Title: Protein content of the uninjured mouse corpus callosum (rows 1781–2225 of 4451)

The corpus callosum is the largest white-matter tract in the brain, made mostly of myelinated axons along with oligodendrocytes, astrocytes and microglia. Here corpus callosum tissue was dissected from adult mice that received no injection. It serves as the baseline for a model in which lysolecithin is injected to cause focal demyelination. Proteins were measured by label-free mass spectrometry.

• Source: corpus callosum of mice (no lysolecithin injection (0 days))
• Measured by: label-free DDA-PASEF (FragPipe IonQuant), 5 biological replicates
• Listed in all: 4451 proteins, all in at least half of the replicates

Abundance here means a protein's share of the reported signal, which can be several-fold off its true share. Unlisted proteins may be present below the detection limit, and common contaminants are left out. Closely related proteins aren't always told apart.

• Mtcl3 Microtubule cross-linking factor 3 | 84 ppm
• Pithd1 PITH domain-containing protein 1 | 84 ppm
• Psph Phosphoserine phosphatase | 84 ppm
• Ppp1r2 Protein phosphatase inhibitor 2 | 84 ppm
• Eif3h Eukaryotic translation initiation factor 3 subunit H | 84 ppm
• Tomm34 Mitochondrial import receptor subunit TOM34 | 83 ppm
• Crkl Crk-like protein | 83 ppm
• Stxbp6 Syntaxin-binding protein 6 | 83 ppm
• Aimp1 Aminoacyl tRNA synthase complex-interacting multifunctional protein 1 | 83 ppm
• Cryz Quinone oxidoreductase | 83 ppm
• Cmas N-acylneuraminate cytidylyltransferase | 83 ppm
• Abhd6 Monoacylglycerol lipase ABHD6 | 83 ppm
• Pitpnm1 Membrane-associated phosphatidylinositol transfer protein 1 | 83 ppm
• Cat Catalase | 83 ppm
• Map2k2 Dual specificity mitogen-activated protein kinase kinase 2 | 83 ppm
• RO60 RNA-binding protein Ro60 | 83 ppm
• Plppr4 Phospholipid phosphatase-related protein type 4 | 83 ppm
• Spred1 Sprouty-related, EVH1 domain-containing protein 1 | 83 ppm
• Eif3i Eukaryotic translation initiation factor 3 subunit I | 83 ppm
• Gnai3 Guanine nucleotide-binding protein G(i) subunit alpha-3 | 83 ppm
• Mindy1 Ubiquitin carboxyl-terminal hydrolase MINDY-1 | 83 ppm
• Lrp1 Prolow-density lipoprotein receptor-related protein 1 | 82 ppm
• Abcf2 ATP-binding cassette sub-family F member 2 | 82 ppm
• Tom1 Target of Myb1 membrane trafficking protein | 82 ppm
• Efnb3 Ephrin-B3 | 82 ppm
• C1qb Complement C1q subcomponent subunit B | 82 ppm
• Wipi2 WD repeat domain phosphoinositide-interacting protein 2 | 82 ppm
• Pld3 5'-3' exonuclease PLD3 | 82 ppm
• Cyfip1 Cytoplasmic FMR1-interacting protein 1 | 82 ppm
• Srgap3 SLIT-ROBO Rho GTPase-activating protein 3 | 82 ppm
• Slc9a1 Sodium/hydrogen exchanger 1 | 82 ppm
• Lingo1 Leucine-rich repeat and immunoglobulin-like domain-containing nogo receptor-interacting protein 1 | 82 ppm
• Mapk8ip3 C-Jun-amino-terminal kinase-interacting protein 3 | 82 ppm
• Cyb5r1 NADH-cytochrome b5 reductase 1 | 82 ppm
• Mccc1 Methylcrotonoyl-CoA carboxylase subunit alpha, mitochondrial | 81 ppm
• Grm2 Metabotropic glutamate receptor 2 | 81 ppm
• Rwdd1 RWD domain-containing protein 1 | 81 ppm
• Sacs Sacsin | 81 ppm
• Eif4g1 Eukaryotic translation initiation factor 4 gamma 1 | 81 ppm
• Spart Spartin | 81 ppm
• Atg2b Autophagy-related protein 2 homolog B | 81 ppm
• Plcd1 1-phosphatidylinositol 4,5-bisphosphate phosphodiesterase delta-1 | 81 ppm
• Ddx17 Probable ATP-dependent RNA helicase DDX17 | 81 ppm
• Tmx3 Protein disulfide-isomerase TMX3 | 81 ppm
• Elp2 Elongator complex protein 2 | 81 ppm
• Snrpd3 Small nuclear ribonucleoprotein Sm D3 | 80 ppm
• Nudt10 Diphosphoinositol polyphosphate phosphohydrolase 3-alpha | 80 ppm
• Pycr3 Pyrroline-5-carboxylate reductase 3 | 80 ppm
• Kbtbd11 Kelch repeat and BTB domain-containing protein 11 | 80 ppm
• Pex19 Peroxisomal biogenesis factor 19 | 80 ppm
• Mat2b Methionine adenosyltransferase 2 subunit beta | 80 ppm
• Cacna1c Voltage-dependent L-type calcium channel subunit alpha-1C | 80 ppm, seen in 4 of 5
• Gnl1 Guanine nucleotide-binding protein-like 1 | 80 ppm
• Cnr1 Cannabinoid receptor 1 | 80 ppm
• Snx17 Sorting nexin-17 | 80 ppm
• Lrrc47 Leucine-rich repeat-containing protein 47 | 80 ppm
• Ephx2 Bifunctional epoxide hydrolase 2 | 79 ppm
• Nlgn3 Neuroligin-3 | 79 ppm
• Pde4a 3',5'-cyclic-AMP phosphodiesterase 4A | 79 ppm
• Usp7 Ubiquitin carboxyl-terminal hydrolase 7 | 79 ppm
• Pakap PALM2-AKAP2 fusion protein | 79 ppm
• Fbln1 Fibulin-1 | 79 ppm, seen in 4 of 5
• Snx3 Sorting nexin-3 | 79 ppm
• Cep170b Centrosomal protein of 170 kDa protein B | 79 ppm
• Nrxn3 Neurexin-3 | 79 ppm
• Tbc1d24 TBC1 domain family member 24 | 79 ppm
• Tprg1l Tumor protein p63-regulated gene 1-like protein | 79 ppm
• Mcam Cell surface glycoprotein MUC18 | 79 ppm
• Stk4 Serine/threonine-protein kinase 4 | 79 ppm
• Cpne5 Copine-5 | 79 ppm
• Gpr89 Golgi pH regulator | 79 ppm, seen in 3 of 5
• Ddx3x ATP-dependent RNA helicase DDX3X | 79 ppm
• Uba2 SUMO-activating enzyme subunit 2 | 78 ppm
• Csnk1e Casein kinase I isoform epsilon | 78 ppm
• Gprc5b G-protein coupled receptor family C group 5 member B | 78 ppm
• Apbb1 Amyloid beta precursor protein binding family B member 1 | 78 ppm
• Smap2 Stromal membrane-associated protein 2 | 78 ppm
• Scg5 Neuroendocrine protein 7B2 | 78 ppm
• Aldh4a1 Delta-1-pyrroline-5-carboxylate dehydrogenase, mitochondrial | 78 ppm
• Tsg101 Tumor susceptibility gene 101 protein | 78 ppm
• Snx12 Sorting nexin-12 | 78 ppm
• Mpp1 55 kDa erythrocyte membrane protein | 78 ppm
• Eif2s2 Eukaryotic translation initiation factor 2 subunit 2 | 78 ppm
• Fn3k Fructosamine-3-kinase | 78 ppm
• Ndufa3 NADH dehydrogenase [ubiquinone] 1 alpha subcomplex subunit 3 | 78 ppm
• Bax Apoptosis regulator BAX | 78 ppm
• Hgs Hepatocyte growth factor-regulated tyrosine kinase substrate | 77 ppm
• Eif3e Eukaryotic translation initiation factor 3 subunit E | 77 ppm
• Il1rap Interleukin-1 receptor accessory protein | 77 ppm
• Ptrh2 Peptidyl-tRNA hydrolase 2, mitochondrial | 77 ppm
• Abce1 ATP-binding cassette sub-family E member 1 | 77 ppm
• Nudt5 ADP-sugar pyrophosphatase | 77 ppm
• Lnpk Endoplasmic reticulum junction formation protein lunapark | 77 ppm
• Selenbp1 Methanethiol oxidase | 77 ppm
• Rab2b Ras-related protein Rab-2B | 77 ppm
• Hnrnpul2 Heterogeneous nuclear ribonucleoprotein U-like protein 2 | 77 ppm
• Ssr1 Translocon-associated protein subunit alpha | 77 ppm
• Eipr1 EARP and GARP complex-interacting protein 1 | 77 ppm
• RTRAF RNA transcription, translation and transport factor protein | 77 ppm
• Scamp3 Secretory carrier-associated membrane protein 3 | 77 ppm
• Ehd1 EH domain-containing protein 1 | 77 ppm
• Gnb4 Guanine nucleotide-binding protein subunit beta-4 | 76 ppm
• Czib CXXC motif containing zinc binding protein | 76 ppm
• Plppr2 Phospholipid phosphatase-related protein type 2 | 76 ppm
• Vcpip1 Deubiquitinating protein VCPIP1 | 76 ppm
• Map1s Microtubule-associated protein 1S | 76 ppm
• Nln Neurolysin, mitochondrial | 76 ppm
• Dcun1d1 DCN1-like protein 1 | 76 ppm
• Sord Sorbitol dehydrogenase | 76 ppm
• Pfdn2 Prefoldin subunit 2 | 76 ppm
• Gnpda1 Glucosamine-6-phosphate deaminase 1 | 76 ppm
• Vps8 Vacuolar protein sorting-associated protein 8 homolog | 76 ppm
• Fbxo7 F-box only protein 7 | 76 ppm
• Gstz1 Maleylacetoacetate isomerase | 76 ppm
• Trappc6b Trafficking protein particle complex subunit 6B | 76 ppm
• Pfdn5 Prefoldin subunit 5 | 76 ppm
• Ssb Lupus La protein homolog | 76 ppm
• Exoc7 Exocyst complex component 7 | 76 ppm
• Pten Phosphatidylinositol 3,4,5-trisphosphate 3-phosphatase and dual-specificity protein phosphatase PTEN | 76 ppm
• Ctps1 CTP synthase 1 | 75 ppm
• Prkaa2 5'-AMP-activated protein kinase catalytic subunit alpha-2 | 75 ppm
• Armc6 Armadillo repeat-containing protein 6 | 75 ppm
• Pitpnb Phosphatidylinositol transfer protein beta isoform | 75 ppm
• Bcl2l13 Bcl-2-like protein 13 | 75 ppm
• Pitpnm2 Membrane-associated phosphatidylinositol transfer protein 2 | 75 ppm
• Lzic Protein LZIC | 75 ppm
• Cul5 Cullin-5 | 75 ppm
• Vcam1 Vascular cell adhesion protein 1 | 75 ppm
• Eif1ax Eukaryotic translation initiation factor 1A, X-chromosomal | 75 ppm
• Arpp21 cAMP-regulated phosphoprotein 21 | 75 ppm
• Acsl4 Long-chain-fatty-acid--CoA ligase 4 | 75 ppm
• Ppp2r5a Serine/threonine-protein phosphatase 2A 56 kDa regulatory subunit alpha isoform | 75 ppm
• Mark2 Serine/threonine-protein kinase MARK2 | 75 ppm
• Rps11 Small ribosomal subunit protein uS17 | 75 ppm
• Tmco1 Calcium load-activated calcium channel | 75 ppm
• Ptges2 Prostaglandin E synthase 2 | 75 ppm
• Anxa11 Annexin A11 | 75 ppm
• Usp24 Ubiquitin carboxyl-terminal hydrolase 24 | 75 ppm
• Pls1 Plastin-1 | 74 ppm
• Smarca2 SWI/SNF-related matrix-associated actin-dependent regulator of chromatin subfamily A member 2 | 74 ppm
• Q8C3W1 Uncharacterized protein C1orf198 homolog | 74 ppm
• Hnrnpa0 Heterogeneous nuclear ribonucleoprotein A0 | 74 ppm
• Arcn1 Coatomer subunit delta | 74 ppm
• Camkk1 Calcium/calmodulin-dependent protein kinase kinase 1 | 74 ppm
• Agtpbp1 Cytosolic carboxypeptidase 1 | 74 ppm
• Eif6 Eukaryotic translation initiation factor 6 | 74 ppm
• Ubr4 E3 ubiquitin-protein ligase UBR4 | 74 ppm
• Lsm5 U6 snRNA-associated Sm-like protein LSm5 | 74 ppm
• Wasf3 Actin-binding protein WASF3 | 74 ppm
• Etf1 Eukaryotic peptide chain release factor subunit 1 | 74 ppm
• Amer2 APC membrane recruitment protein 2 | 74 ppm
• Agfg1 Arf-GAP domain and FG repeat-containing protein 1 | 74 ppm
• Pacsin2 Protein kinase C and casein kinase substrate in neurons protein 2 | 74 ppm
• Efr3b Protein EFR3 homolog B | 74 ppm
• Cdh13 Cadherin-13 | 74 ppm
• Akr1b8 Aldose reductase-related protein 2 | 73 ppm
• Gclc Glutamate--cysteine ligase catalytic subunit | 73 ppm
• Mink1 Misshapen-like kinase 1 | 73 ppm
• Xpnpep1 Xaa-Pro aminopeptidase 1 | 73 ppm
• Arfgef3 Brefeldin A-inhibited guanine nucleotide-exchange protein 3 | 73 ppm
• Eif3a Eukaryotic translation initiation factor 3 subunit A | 73 ppm
• Timm29 Mitochondrial import inner membrane translocase subunit Tim29 | 73 ppm
• Macrod2 ADP-ribose glycohydrolase MACROD2 | 73 ppm
• Tagln2 Transgelin-2 | 73 ppm
• Armt1 Damage-control phosphatase ARMT1 | 73 ppm
• Aldh3a2 Aldehyde dehydrogenase family 3 member A2 | 73 ppm
• Scfd1 Sec1 family domain-containing protein 1 | 73 ppm
• Gapvd1 GTPase-activating protein and VPS9 domain-containing protein 1 | 73 ppm
• Vps50 Syndetin | 73 ppm
• Stt3a Dolichyl-diphosphooligosaccharide--protein glycosyltransferase subunit STT3A | 73 ppm
• Cul1 Cullin-1 | 73 ppm
• Akr1e2 1,5-anhydro-D-fructose reductase | 73 ppm
• Rab23 Ras-related protein Rab-23 | 73 ppm
• Gclm Glutamate--cysteine ligase regulatory subunit | 73 ppm
• Grpel1 GrpE protein homolog 1, mitochondrial | 73 ppm
• Hsdl1 Inactive hydroxysteroid dehydrogenase-like protein 1 | 73 ppm
• Eea1 Early endosome antigen 1 | 72 ppm
• Rps2 Small ribosomal subunit protein uS5 | 72 ppm
• Nectin1 Nectin-1 | 72 ppm
• Lin7c Protein lin-7 homolog C | 72 ppm
• Timm8a1 Mitochondrial import inner membrane translocase subunit Tim8 A | 72 ppm
• Stoml2 Stomatin-like protein 2, mitochondrial | 72 ppm
• Birc6 Dual E2 ubiquitin-conjugating enzyme/E3 ubiquitin-protein ligase BIRC6 | 72 ppm
• Dip2a Disco-interacting protein 2 homolog A | 72 ppm
• Decr1 2,4-dienoyl-CoA reductase [(3E)-enoyl-CoA-producing], mitochondrial | 72 ppm
• Dgkb Diacylglycerol kinase beta | 72 ppm
• Pkia cAMP-dependent protein kinase inhibitor alpha | 72 ppm
• Luc7l2 Putative RNA-binding protein Luc7-like 2 | 71 ppm
• Gng2 Guanine nucleotide-binding protein G(I)/G(S)/G(O) subunit gamma-2 | 71 ppm
• Acbd6 Acyl-CoA-binding domain-containing protein 6 | 71 ppm
• Rplp1 Large ribosomal subunit protein P1 | 71 ppm
• Nploc4 Nuclear protein localization protein 4 homolog | 71 ppm
• H4c1 Histone H4 | 71 ppm
• Pdpk1 3-phosphoinositide-dependent protein kinase 1 | 71 ppm
• Dhodh Dihydroorotate dehydrogenase (quinone), mitochondrial | 71 ppm
• Acadvl Very long-chain specific acyl-CoA dehydrogenase, mitochondrial | 71 ppm
• Gatm Glycine amidinotransferase, mitochondrial | 71 ppm
• Itm2c Integral membrane protein 2C | 71 ppm
• Ap3s1 AP-3 complex subunit sigma-1 | 71 ppm
• Rcn2 Reticulocalbin-2 | 71 ppm
• Cd99l2 CD99 antigen-like protein 2 | 71 ppm
• Adcy5 Adenylate cyclase type 5 | 71 ppm
• Sh3kbp1 SH3 domain-containing kinase-binding protein 1 | 70 ppm
• Ankfy1 Rabankyrin-5 | 70 ppm
• Clpp ATP-dependent Clp protease proteolytic subunit, mitochondrial | 70 ppm
• Exoc5 Exocyst complex component 5 | 70 ppm
• Usp15 Ubiquitin carboxyl-terminal hydrolase 15 | 70 ppm
• Slc25a25 Mitochondrial adenyl nucleotide antiporter SLC25A25 | 70 ppm
• Vgf Neurosecretory protein VGF | 70 ppm
• C1qa Complement C1q subcomponent subunit A | 70 ppm
• Pik3c3 Phosphatidylinositol 3-kinase catalytic subunit type 3 | 70 ppm
• Bag5 BAG family molecular chaperone regulator 5 | 70 ppm
• Scg2 Secretogranin-2 | 70 ppm
• Dnm2 Dynamin-2 | 70 ppm
• Pip4p1 Type 1 phosphatidylinositol 4,5-bisphosphate 4-phosphatase | 70 ppm
• Coasy Bifunctional coenzyme A synthase | 70 ppm
• Serinc1 Serine incorporator 1 | 70 ppm
• Smarcd1 SWI/SNF-related matrix-associated actin-dependent regulator of chromatin subfamily D member 1 | 70 ppm
• Vps37c Vacuolar protein sorting-associated protein 37C | 70 ppm
• Ubfd1 Ubiquitin domain-containing protein UBFD1 | 70 ppm
• Ube2z Ubiquitin-conjugating enzyme E2 Z | 70 ppm
• Lrrc57 Leucine-rich repeat-containing protein 57 | 70 ppm
• Rdh14 Retinol dehydrogenase 14 | 70 ppm
• Cyp46a1 Cholesterol 24-hydroxylase | 70 ppm
• Marchf5 E3 ubiquitin-protein ligase MARCHF5 | 70 ppm
• Abhd16a Phosphatidylserine lipase ABHD16A | 69 ppm
• Mtfp1 Mitochondrial fission process protein 1 | 69 ppm
• Epm2aip1 EPM2A-interacting protein 1 | 69 ppm
• Sub1 Activated RNA polymerase II transcriptional coactivator p15 | 69 ppm
• Exoc3 Exocyst complex component 3 | 69 ppm
• Copb2 Coatomer subunit beta' | 69 ppm
• Vti1b Vesicle transport through interaction with t-SNAREs homolog 1B | 69 ppm
• Tsfm Elongation factor Ts, mitochondrial | 69 ppm
• Ppp6r2 Serine/threonine-protein phosphatase 6 regulatory subunit 2 | 69 ppm
• Homer1 Homer protein homolog 1 | 69 ppm
• Cspg4 Chondroitin sulfate proteoglycan 4 | 69 ppm
• Eif2b2 Translation initiation factor eIF2B subunit beta | 69 ppm
• Adsl Adenylosuccinate lyase | 69 ppm
• Map7d1 MAP7 domain-containing protein 1 | 69 ppm
• S1pr1 Sphingosine 1-phosphate receptor 1 | 69 ppm
• Pals2 Protein PALS2 | 69 ppm
• Prkcd Protein kinase C delta type | 69 ppm
• Blvrb Flavin reductase (NADPH) | 69 ppm
• Rab8b Ras-related protein Rab-8B | 69 ppm
• Eif3b Eukaryotic translation initiation factor 3 subunit B | 69 ppm
• Trappc3 Trafficking protein particle complex subunit 3 | 69 ppm
• Pclo Protein piccolo | 68 ppm
• Hdac11 Histone deacetylase 11 | 68 ppm
• Srgap2 SLIT-ROBO Rho GTPase-activating protein 2 | 68 ppm
• Nt5dc3 5'-nucleotidase domain-containing protein 3 | 68 ppm
• Reep1 Receptor expression-enhancing protein 1 | 68 ppm
• Sae1 SUMO-activating enzyme subunit 1 | 68 ppm
• Ngef Ephexin-1 | 68 ppm
• Ppp1r12a Protein phosphatase 1 regulatory subunit 12A | 68 ppm
• Hsbp1 Heat shock factor-binding protein 1 | 68 ppm
• Gldc Glycine dehydrogenase (decarboxylating), mitochondrial | 68 ppm
• Ergic1 Endoplasmic reticulum-Golgi intermediate compartment protein 1 | 68 ppm
• Abraxas2 BRISC complex subunit Abraxas 2 | 68 ppm
• Agap2 Arf-GAP with GTPase, ANK repeat and PH domain-containing protein 2 | 68 ppm
• Snx4 Sorting nexin-4 | 68 ppm
• Guk1 Guanylate kinase | 68 ppm
• Anapc1 Anaphase-promoting complex subunit 1 | 68 ppm
• Napepld N-acyl-phosphatidylethanolamine-hydrolyzing phospholipase D | 68 ppm
• Adissp Adipose-secreted signaling protein | 68 ppm
• Pef1 Peflin | 67 ppm
• Srsf3 Serine/arginine-rich splicing factor 3 | 67 ppm
• Tcea1 Transcription elongation factor A protein 1 | 67 ppm
• Eif3g Eukaryotic translation initiation factor 3 subunit G | 67 ppm
• Lrrc8d Volume-regulated anion channel subunit LRRC8D | 67 ppm
• Prpf19 Pre-mRNA-processing factor 19 | 67 ppm
• Emc1 ER membrane protein complex subunit 1 | 67 ppm
• Olfm1 Noelin | 67 ppm
• Strn4 Striatin-4 | 67 ppm
• Rnf40 E3 ubiquitin-protein ligase BRE1B | 67 ppm, seen in 3 of 5
• Nudt2 Bis(5'-nucleosyl)-tetraphosphatase [asymmetrical] | 67 ppm
• Trappc12 Trafficking protein particle complex subunit 12 | 67 ppm
• Myo1d Unconventional myosin-Id | 67 ppm
• Scoc Short coiled-coil protein | 67 ppm
• Shmt2 Serine hydroxymethyltransferase, mitochondrial | 67 ppm
• Cmtm4 CKLF-like MARVEL transmembrane domain-containing protein 4 | 67 ppm
• Nt5c3b 7-methylguanosine phosphate-specific 5'-nucleotidase | 67 ppm
• Esyt2 Extended synaptotagmin-2 | 67 ppm
• Astn1 Astrotactin-1 | 67 ppm
• Timm23 Mitochondrial import inner membrane translocase subunit Tim23 | 67 ppm
• Wasl Actin nucleation-promoting factor WASL | 67 ppm
• Calu Calumenin | 67 ppm
• Washc1 WASH complex subunit 1 | 66 ppm
• Ptpra Receptor-type tyrosine-protein phosphatase alpha | 66 ppm
• Vamp3 Vesicle-associated membrane protein 3 | 66 ppm
• Camsap1 Calmodulin-regulated spectrin-associated protein 1 | 66 ppm
• Rab24 Ras-related protein Rab-24 | 66 ppm
• Rbm3 RNA-binding protein 3 | 66 ppm
• Dctn5 Dynactin subunit 5 | 66 ppm
• Vipas39 Spermatogenesis-defective protein 39 homolog | 66 ppm
• Plekhb1 Pleckstrin homology domain-containing family B member 1 | 66 ppm
• Rimoc1 RAB7A-interacting MON1-CCZ1 complex subunit 1 | 66 ppm
• Rrbp1 Ribosome-binding protein 1 | 66 ppm
• Lztfl1 Leucine zipper transcription factor-like protein 1 | 66 ppm
• Ssr4 Translocon-associated protein subunit delta | 66 ppm
• Cnbp CCHC-type zinc finger nucleic acid binding protein | 66 ppm
• C1qc Complement C1q subcomponent subunit C | 66 ppm
• Slc25a46 Mitochondrial outer membrane protein SLC25A46 | 66 ppm
• Slc44a2 Choline transporter-like protein 2 | 66 ppm
• Magi2 Membrane-associated guanylate kinase, WW and PDZ domain-containing protein 2 | 65 ppm
• Rps9 Small ribosomal subunit protein uS4 | 65 ppm
• Sqstm1 Sequestosome-1 | 65 ppm
• Prom1 Prominin-1 | 65 ppm
• Pepd Xaa-Pro dipeptidase | 65 ppm
• Scrg1 Scrapie-responsive protein 1 | 65 ppm
• Txndc12 Thioredoxin domain-containing protein 12 | 65 ppm
• Gatd1 Glutamine amidotransferase-like class 1 domain-containing protein 1 | 65 ppm
• Atg9a Autophagy-related protein 9A | 65 ppm
• Rps15a Small ribosomal subunit protein uS8 | 65 ppm
• Ctsl Procathepsin L | 65 ppm, seen in 4 of 5
• Ak2 Adenylate kinase 2, mitochondrial | 65 ppm
• Nfs1 Cysteine desulfurase | 65 ppm
• Comt Catechol O-methyltransferase | 65 ppm
• Sdhd Succinate dehydrogenase [ubiquinone] cytochrome b small subunit, mitochondrial | 65 ppm, seen in 4 of 5
• Dennd11 DENN domain-containing protein 11 | 65 ppm
• Rabep1 Rab GTPase-binding effector protein 1 | 65 ppm
• Mblac2 Acyl-coenzyme A thioesterase MBLAC2 | 65 ppm
• Chmp7 Charged multivesicular body protein 7 | 65 ppm
• Carmil2 Capping protein, Arp2/3 and myosin-I linker protein 2 | 65 ppm
• Dus3l tRNA-dihydrouridine(47) synthase [NAD(P)(+)]-like | 65 ppm
• Isca1 Iron-sulfur cluster assembly 1 homolog, mitochondrial | 64 ppm
• Tigar Fructose-2,6-bisphosphatase TIGAR | 64 ppm
• Rabggtb Geranylgeranyl transferase type-2 subunit beta | 64 ppm
• Ptprs Receptor-type tyrosine-protein phosphatase S | 64 ppm
• Prpf31 U4/U6 small nuclear ribonucleoprotein Prp31 | 64 ppm
• Scai Protein SCAI | 64 ppm
• Prrt1 Proline-rich transmembrane protein 1 | 64 ppm
• Aimp2 Aminoacyl tRNA synthase complex-interacting multifunctional protein 2 | 64 ppm
• Hip1r Huntingtin-interacting protein 1-related protein | 64 ppm
• Prpsap1 Phosphoribosyl pyrophosphate synthase-associated protein 1 | 64 ppm
• Gabrb3 Gamma-aminobutyric acid receptor subunit beta-3 | 64 ppm
• Fkbp2 Peptidyl-prolyl cis-trans isomerase FKBP2 | 64 ppm
• Necab2 N-terminal EF-hand calcium-binding protein 2 | 64 ppm
• Rnf7 RING-box protein 2 | 64 ppm
• Cntfr Ciliary neurotrophic factor receptor subunit alpha | 64 ppm
• Tpr Nucleoprotein TPR | 64 ppm
• Coro7 Coronin-7 | 64 ppm
• Stk32c Serine/threonine-protein kinase 32C | 64 ppm
• Cpm Carboxypeptidase M | 64 ppm
• Elac2 Zinc phosphodiesterase ELAC protein 2 | 64 ppm, seen in 4 of 5
• Dab2ip Disabled homolog 2-interacting protein | 63 ppm
• Rbbp4 Histone-binding protein RBBP4 | 63 ppm
• Ubxn1 UBX domain-containing protein 1 | 63 ppm
• Dbt Lipoamide acyltransferase component of branched-chain alpha-keto acid dehydrogenase complex, mitochondrial | 63 ppm
• Chn1 N-chimaerin | 63 ppm
• Syn3 Synapsin-3 | 63 ppm
• Rab8a Ras-related protein Rab-8A | 63 ppm
• Plch2 1-phosphatidylinositol 4,5-bisphosphate phosphodiesterase eta-2 | 63 ppm
• Hdgfl2 Hepatoma-derived growth factor-related protein 2 | 63 ppm
• Cdc42ep1 Cdc42 effector protein 1 | 63 ppm
• Adprh ADP-ribosylhydrolase ARH1 | 63 ppm
• Golga7 Golgin subfamily A member 7 | 63 ppm
• Nme3 Nucleoside diphosphate kinase 3 | 63 ppm
• Atad3a ATPase family AAA domain-containing protein 3A | 63 ppm
• Pck2 Phosphoenolpyruvate carboxykinase [GTP], mitochondrial | 63 ppm
• Comtd1 Catechol O-methyltransferase domain-containing protein 1 | 63 ppm
• Abcd3 ATP-binding cassette sub-family D member 3 | 63 ppm
• Tpm4 Tropomyosin alpha-4 chain | 63 ppm
• Itm2b Integral membrane protein 2B | 63 ppm
• Puf60 Poly(U)-binding-splicing factor PUF60 | 62 ppm
• Limd2 LIM domain-containing protein 2 | 62 ppm
• Ddc Aromatic-L-amino-acid decarboxylase | 62 ppm
• Wdr44 WD repeat-containing protein 44 | 62 ppm
• Ralb Ras-related protein Ral-B | 62 ppm
• Cpt2 Carnitine O-palmitoyltransferase 2, mitochondrial | 62 ppm
• Ptk2 Focal adhesion kinase 1 | 62 ppm
• Nedd4l E3 ubiquitin-protein ligase NEDD4-like | 62 ppm
• Galk1 Galactokinase | 62 ppm
• Rb1cc1 RB1-inducible coiled-coil protein 1 | 62 ppm
• Dis3l2 DIS3-like exonuclease 2 | 62 ppm
• Eif3d Eukaryotic translation initiation factor 3 subunit D | 62 ppm
• Fermt3 Fermitin family homolog 3 | 62 ppm
• Arhgap23 Rho GTPase-activating protein 23 | 62 ppm
• Gmpr GMP reductase 1 | 62 ppm
• Prune1 Exopolyphosphatase PRUNE1 | 62 ppm
• Rragc Ras-related GTP-binding protein C | 62 ppm
• Acox1 Peroxisomal acyl-coenzyme A oxidase 1 | 62 ppm
• Babam1 BRISC and BRCA1-A complex member 1 | 61 ppm
• Rdh11 Retinol dehydrogenase 11 | 61 ppm
• Ttc9b Tetratricopeptide repeat protein 9B | 61 ppm
• Abcb7 Iron-sulfur clusters transporter ABCB7, mitochondrial | 61 ppm
• Atxn2l Ataxin-2-like protein | 61 ppm
• Fads2 Acyl-CoA 6-desaturase | 61 ppm
• Nrn1 Neuritin | 61 ppm
• Bcas3 BCAS3 microtubule associated cell migration factor | 61 ppm
• Cadps2 Calcium-dependent secretion activator 2 | 61 ppm
• Copg2 Coatomer subunit gamma-2 | 61 ppm
• Prkar1b cAMP-dependent protein kinase type I-beta regulatory subunit | 61 ppm
• Tsnax Translin-associated protein X | 61 ppm
• Itsn1 Intersectin-1 | 61 ppm
• Sbds Ribosome maturation protein SBDS | 61 ppm
• Camk2d Calcium/calmodulin-dependent protein kinase type II subunit delta | 61 ppm
• Drg1 Developmentally-regulated GTP-binding protein 1 | 61 ppm
• Agpat3 1-acyl-sn-glycerol-3-phosphate acyltransferase gamma | 61 ppm
• Eif2b4 Translation initiation factor eIF2B subunit delta | 61 ppm
• Clint1 Clathrin interactor 1 | 61 ppm
• Rpa2 Replication protein A 32 kDa subunit | 61 ppm
• Tnks1bp1 182 kDa tankyrase-1-binding protein | 61 ppm
• Cisd2 CDGSH iron-sulfur domain-containing protein 2 | 61 ppm
• Psme1 Proteasome activator complex subunit 1 | 61 ppm
• Ndufb2 NADH dehydrogenase [ubiquinone] 1 beta subcomplex subunit 2, mitochondrial | 61 ppm
• Vps13a Intermembrane lipid transfer protein VPS13A | 61 ppm
• Gabbr2 Gamma-aminobutyric acid type B receptor subunit 2 | 61 ppm
• Acan Aggrecan core protein | 61 ppm
• Fntb Protein farnesyltransferase subunit beta | 60 ppm
• Micu1 Calcium uptake protein 1, mitochondrial | 60 ppm
• Nadk2 NAD kinase 2, mitochondrial | 60 ppm
• Septin10 Septin-10 | 60 ppm
• Snx2 Sorting nexin-2 | 60 ppm
• Nt5c3a Cytosolic 5'-nucleotidase 3A | 60 ppm
• Xrcc6 X-ray repair cross-complementing protein 6 | 60 ppm, seen in 3 of 5
• Lsm4 U6 snRNA-associated Sm-like protein LSm4 | 60 ppm
• Eif4ebp2 Eukaryotic translation initiation factor 4E-binding protein 2 | 60 ppm
• Nherf2 Na(+)/H(+) exchange regulatory cofactor NHE-RF2 | 60 ppm
• Faf1 FAS-associated factor 1 | 60 ppm
• Hsdl2 Hydroxysteroid dehydrogenase-like protein 2 | 60 ppm
• Eri3 ERI1 exoribonuclease 3 | 60 ppm
• Stub1 E3 ubiquitin-protein ligase CHIP | 60 ppm
• Itgb1 Integrin beta-1 | 60 ppm
• Slc25a18 Mitochondrial glutamate carrier 2 | 60 ppm
• Plcg1 1-phosphatidylinositol 4,5-bisphosphate phosphodiesterase gamma-1 | 60 ppm
• Arhgap26 Rho GTPase-activating protein 26 | 60 ppm
• Hecw2 E3 ubiquitin-protein ligase HECW2 | 60 ppm
• Cpne4 Copine-4 | 60 ppm
• Ube2d1 Ubiquitin-conjugating enzyme E2 D1 | 60 ppm
• Uchl5 Ubiquitin carboxyl-terminal hydrolase isozyme L5 | 60 ppm
• Ric8a Chaperone Ric-8A | 60 ppm
• Hspbp1 Hsp70-binding protein 1 | 60 ppm
• Dnajc11 DnaJ homolog subfamily C member 11 | 60 ppm
• Synj2bp Synaptojanin-2-binding protein | 60 ppm
• Gsr Glutathione reductase, mitochondrial | 60 ppm
• Brox BRO1 domain-containing protein BROX | 60 ppm
• Clasp1 CLIP-associating protein 1 | 59 ppm
• Thumpd1 THUMP domain-containing protein 1 | 59 ppm
• Ranbp6 Ran-binding protein 6 | 59 ppm
• Commd9 COMM domain-containing protein 9 | 59 ppm
• Clptm1 Putative lipid scramblase CLPTM1 | 59 ppm
• Arsb Arylsulfatase B | 59 ppm
• Ilvbl 2-hydroxyacyl-CoA lyase 2 | 59 ppm
• Pitrm1 Presequence protease, mitochondrial | 59 ppm
• Trp53i11 Tumor protein p53-inducible protein 11 | 59 ppm